== Escherichia coli tyrB (Aromatic-amino-acid aminotransferase) ==

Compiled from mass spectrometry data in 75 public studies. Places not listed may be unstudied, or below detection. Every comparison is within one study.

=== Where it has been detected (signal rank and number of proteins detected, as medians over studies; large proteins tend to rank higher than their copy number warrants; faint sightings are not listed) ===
• cultured cells (Escherichia coli with Piromyces finnis) — #400 of 1600 (1 study)
• cultured cells (Escherichia coli with Escherichia virus T7) — #620 of 2700 (1 study)
• cultured cells — #560 of 1700 (63 studies, middle half 380 to 770)
• adhered cells — #430 of 950 (1 study)
• biofilm — #640 of 2100 (2 studies, 400 to 890)
• cultured cells (Escherichia coli with Eggerthella lenta) — #820 of 1300 (1 study)
• cultured cells (Escherichia coli with Escherichia phage hildybeyeler) — #1200 of 2400 (1 study)

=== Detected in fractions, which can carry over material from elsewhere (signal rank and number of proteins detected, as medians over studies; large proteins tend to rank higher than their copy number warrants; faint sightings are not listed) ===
• cultured cells, soluble fraction — #290 of 2100 (1 study)
• culture medium (Escherichia phage lambda with Escherichia coli) — #290 of 1500 (1 study)
• cultured cells, insoluble fraction — #270 of 1100 (1 study)
• cultured cells, protein aggregates — #500 of 2400 (1 study)

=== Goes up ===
• early stationary phase vs exponential phase [Escherichia coli K-12 DH5α cells grown in M9LB medium]: 1.5x (n=3)
• hfq deletion vs wild type [Escherichia coli K-12 MG1655 cells grown in Gutnick minimal medium and nitrogen-starved for 24 h]: 2.1x (n=3)

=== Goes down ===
• K4M* strain vs K4e parental strain, during mevalonate production [engineered formatotrophic Escherichia coli K4 strains carrying the mevalonate pathway plasmid]: 1.7x (n=4)
• evolved K4Me1 vs K4e parental strain, during mevalonate production [engineered formatotrophic Escherichia coli K4 strains carrying the mevalonate pathway plasmid]: 1.8x (n=4)
• glucose plus casamino acids vs glucose only, wild type [Escherichia coli BW25113 cells grown in M9 minimal medium]: 2.5x (n=3)
• glucose plus casamino acids vs glucose only, argR deletion [Escherichia coli BW25113 cells grown in M9 minimal medium]: 2.5x (n=3)
• glucose plus casamino acids vs glucose only, strain LY177 [Escherichia coli cells grown in M9 minimal medium]: 2.4x (n=3)
• Resc4 expression vs natural metC expression [soluble fraction of E. coli delta metC cells grown in minimal medium to stationary phase]: 1.6x (n=3)

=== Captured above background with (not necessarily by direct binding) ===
• probe A-PM-P2 10 µM vs DMSO [probe-labelled Escherichia coli K-12 cells, avidin pull-down]: 2.3x (n=4)
• probe A-PM-P2 50 µM vs DMSO [probe-labelled Escherichia coli K-12 cells, avidin pull-down]: 5.5x (n=4)
• PL4 probe enrichment vs DMSO [probe-labelled proteins enriched from live Escherichia coli K12 ΔpdxJ cells]: 3.5x (n=3)
• PL5 probe enrichment vs DMSO [probe-labelled proteins enriched from live Escherichia coli K12 ΔpdxJ cells]: 2.2x (n=3)
• PL7 probe enrichment vs DMSO [probe-labelled proteins enriched from live Escherichia coli K12 ΔpdxJ cells]: 2.4x (n=3)
• PL8 probe enrichment vs DMSO [probe-labelled proteins enriched from live Escherichia coli K12 ΔpdxJ cells]: 2.2x (n=3); this study has 2 more such comparisons
• phosphohistidine analog probe pull-down vs methyl control probe pull-down [photoaffinity probe streptavidin pull-downs from Escherichia coli K-12 lysate]: 34x (n=3)